Putative pgfg repeat protein (A0A0K8RHD9), Ixodes ricinus

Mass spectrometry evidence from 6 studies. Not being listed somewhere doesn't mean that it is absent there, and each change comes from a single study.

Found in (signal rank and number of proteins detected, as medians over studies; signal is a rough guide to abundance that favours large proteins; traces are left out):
  hemocytes [no. 1 of 220 (1 study)]
  eggs [no. 39 of 210 (1 study)]
  midgut [no. 220 of 810 (4 studies, 73 to 590)]

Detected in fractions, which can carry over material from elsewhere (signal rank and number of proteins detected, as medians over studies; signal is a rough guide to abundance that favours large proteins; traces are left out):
  hemolymph plasma, blood plasma [no. 39 of 310 (1 study)]

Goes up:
  4 days after detachment vs unfed, in midgut of adult female Ixodes ricinus ticks: 6.8-fold (n=3)
  6 days after detachment vs unfed, in midgut of adult female Ixodes ricinus ticks: 8.1-fold (n=3)
  11 days after detachment vs unfed, in midgut of adult female Ixodes ricinus ticks: 3.8-fold (n=3)

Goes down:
  arginine kinase RNAi knockdown vs GFP control RNAi, in egg clutches of Ixodes ricinus females: 6.3-fold (n=3)
  fully fed vs unfed, in midgut of Ixodes ricinus nymphs: quantified only in unfed (n=3)